Title: Collagen alpha-1(XXVI) chain (COL26A1) in Homo sapiens [Q96A83]

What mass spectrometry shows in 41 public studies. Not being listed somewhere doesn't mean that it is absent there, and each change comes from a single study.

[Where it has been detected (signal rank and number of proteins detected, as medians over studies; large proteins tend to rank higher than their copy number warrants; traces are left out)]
• stool — #96 of 370 (1 study)
• meninges — #370 of 3100 (1 study)
• skeletal muscle organoids — #400 of 920 (1 study)
• JHOC-5 cells — #1600 of 5100 (1 study)
• cerebral organoids — #2100 of 6800 (3 studies, 2100 to 4200)
• iPSC-derived cardiac cells — #2100 of 6800 (1 study)
• KURAMOCHI cells — #1900 of 5100 (1 study)
• CaOV3 cells — #2000 of 5000 (1 study)
• SK-OV-3 cells — #2100 of 4900 (1 study)
• stem cell-derived islets — #2100 of 4700 (1 study)
• midbrain organoids — #2500 of 6300 (1 study)
• kidney organoids — #2000 of 3800 (2 studies, 1800 to 2100)
• cardiac organoids — #2000 of 3700 (1 study)
• ES-2 cells — #2400 of 4800 (1 study)
• lentoid bodies — #3200 of 8700 (1 study)
• OVSAHO cells — #2500 of 5000 (1 study)
• hESC-derived organoids — #3100 of 7200 (1 study)
• induced neurons — #3400 of 8000 (2 studies, 560 to 6200)
• iPSC-derived neurons — #3700 of 8100 (3 studies, 3500 to 5600)
• iPSC-derived cardiomyocytes — #3300 of 6700 (2 studies, 1400 to 5300)
• NIH:OVCAR-3 cells — #3200 of 4900 (1 study)
• iPSC-derived retinal pigment epithelium — #4000 of 7600 (1 study)
• A2780 cells — #3200 of 4900 (1 study)
• induced pluripotent stem cells — #4200 of 8000 (7 studies, 2800 to 5400)
• IGROV1 cells — #3600 of 5200 (1 study)
• embryonic stem cells — #4500 of 8000 (2 studies, 4100 to 4900)
• foreskin fibroblasts — #4800 of 9000 (1 study)
• embryoid bodies — #4400 of 7200 (1 study)
• pancreatic neuroendocrine neoplasm — #4400 of 7000 (1 study)
• PANC-1 cells — #5800 of 8600 (1 study)
• LS180 cells — #7200 of 11000 (1 study)

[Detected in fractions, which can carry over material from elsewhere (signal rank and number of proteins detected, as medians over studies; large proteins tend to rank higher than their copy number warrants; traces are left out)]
• kidney organoids, extracellular matrix — #790 of 3500 (1 study)
• cerebral cortex, microvessels — #1200 of 6100 (1 study)

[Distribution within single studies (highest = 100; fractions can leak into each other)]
• embryoid bodies 100, foreskin fibroblasts 49, embryonic stem cells 45
• JHOC-5 cells 100, KURAMOCHI cells 83, CaOV3 cells 80, SK-OV-3 cells 69, down to IGROV1 cells 25

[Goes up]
• embryoid bodies differentiated from human hi12 iPSCs vs human hi12 induced pluripotent stem cells | embryoid bodies vs iPSCs | 1.5× (n=3)
• embryoid bodies differentiated from human H9 embryonic stem cells vs human H9 embryonic stem cells | embryoid body differentiation vs undifferentiated stem cells | 2.2× (n=3)
• H9 human embryonic stem cells differentiating into induced neurons by NGN2 induction | day 6 vs day 0 of neuronal differentiation | 2.3× (n=2)
• H9 human embryonic stem cells differentiating into induced neurons by NGN2 induction | day 8 vs day 0 of neuronal differentiation | 2.6× (n=2)
• H9 human embryonic stem cells differentiating into induced neurons by NGN2 induction | day 10 vs day 0 of neuronal differentiation | 5.1× (n=2)
• H9 human embryonic stem cells differentiating into induced neurons by NGN2 induction | day 12 vs day 0 of neuronal differentiation | 6.5× (n=2)
• human induced pluripotent stem cells 201B7 vs human dermal fibroblasts HDF1388 in culture | iPSC 201B7 vs parental dermal fibroblasts | quantified only in iPSC (n=3)
• human Ff-I01 iPSCs differentiated into hepatocyte-like cells in 2D culture | day 13 of differentiation vs day 0 iPSCs | 2× (n=3)
• human ReNcell neural stem cells differentiated into neurons | day 3 vs day 0 of neuronal induction, 2D culture | 2.5× (n=2)
• human ReNcell neural stem cells differentiated into neurons | day 8 vs day 0 of neuronal induction, 2D culture | 2.9× (n=2)
• human ReNcell neural stem cells differentiated into neurons | day 18 vs day 0 of neuronal induction, 2D culture | 3.8× (n=2)
• human ReNcell neural stem cells differentiated into neurons | day 3 vs day 0 of neuronal induction, 3D culture | 2.8× (n=2); this study has 2 more such comparisons
• human SH-SY5Y neuroblastoma cells | differentiated vs undifferentiated, wild type | quantified only in Diff WT (n=3)

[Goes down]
• human hiPSC-derived Ngn2-induced neurons vs human hiPSCs | Ngn2-induced neurons (18 days) vs hiPSCs | 2.4× (n=2)
• H9 human embryonic stem cells differentiating into induced neurons by NGN2 induction | day 1 vs day 0 of neuronal differentiation | 1.4× (n=2)
• H9 human embryonic stem cells differentiating into induced neurons by NGN2 induction | day 2 vs day 0 of neuronal differentiation | 1.8× (n=2)
• human iPSC-derived cells carrying doxycycline-inducible NGN2, cultured feeder-free | day 7 of neuronal induction vs undifferentiated iPSCs | 1.7× (n=3)
• small extracellular vesicles from the supernatant of human iPSC-derived astrocytes | JC polyomavirus infection (day 21) vs mock infection | 3.8× (n=4)
• small extracellular vesicles from the supernatant of human iPSC-derived astrocytes | JC polyomavirus infection (day 28) vs mock infection | 6.3× (n=4)
• small extracellular vesicles from the supernatant of human iPSC-derived astrocytes | TNFα and IL-1β stimulation (7 days) vs unstimulated | quantified only in resting D7 (n=5)
• small extracellular vesicles from the supernatant of human iPSC-derived astrocytes | TNFα and IL-1β stimulation (14 days) vs unstimulated | quantified only in resting D14 (n=5)
• human induced pluripotent stem cells differentiated into keratinocytes in culture | day 17 of differentiation vs day 0 | 1.9× (n=5)
• human induced pluripotent stem cells differentiated into keratinocytes in culture | passage 0 vs day 17 of differentiation | quantified only in Day 17 (n=5)
• human KOLF2.1J iPSCs differentiated into neurons in culture | day 3 of neuronal differentiation vs undifferentiated iPSCs | 2× (n=5)
• human Ff-I01 iPSCs differentiated into hepatocyte-like cells in 2D culture | day 21 of differentiation vs day 0 iPSCs | 1.9× (n=3)

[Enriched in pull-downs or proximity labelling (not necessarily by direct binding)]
• anti-FLAG pull-downs from human BT-12 atypical teratoid rhabdoid tumor cells | 3xFLAG-AMBRA1 pull-down vs 3xFLAG alone | 2.5× (n=5)
• anti-FLAG pull-downs from human BT-16 atypical teratoid rhabdoid tumor cells | 3xFLAG-AMBRA1 pull-down vs 3xFLAG alone, both with pevonedistat | 2.5× (n=5)
• anti-FLAG pull-downs from human CHLA-266 atypical teratoid rhabdoid tumor cells | 3xFLAG-AMBRA1 pull-down vs 3xFLAG alone | 2× (n=5)
• anti-FLAG pull-downs from human CHLA-266 atypical teratoid rhabdoid tumor cells | 3xFLAG-AMBRA1 pull-down vs 3xFLAG alone, both with pevonedistat | 3.1× (n=5)

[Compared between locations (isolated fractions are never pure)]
• Homo sapiens | KURAMOCHI vs OVSAHO cells | 1.5× higher (n=6)
• Homo sapiens | KURAMOCHI vs NIHOVCAR3 cells | 2.5× higher (n=6)
• human neural stem cells | nucleus vs whole cell input | 2.2× higher (n=4)
• human neural stem cells | nucleus vs cytosol | 1.9× higher (n=4)